**Bos taurus Ras GTPase-activating protein 4B (RASA4B)**

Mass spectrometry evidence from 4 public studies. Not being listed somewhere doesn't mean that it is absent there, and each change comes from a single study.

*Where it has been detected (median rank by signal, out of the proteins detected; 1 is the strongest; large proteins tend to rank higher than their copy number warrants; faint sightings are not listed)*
- arcuate nucleus — rank 1900 of 4300 (1 study)

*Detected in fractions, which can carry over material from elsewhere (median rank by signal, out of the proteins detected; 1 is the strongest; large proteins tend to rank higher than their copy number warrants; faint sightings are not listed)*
- uterine fluid, extracellular vesicles — rank 210 of 1600 (2 studies, 130 to 290)
- rod outer segments, membranes — rank 380 of 2900 (1 study)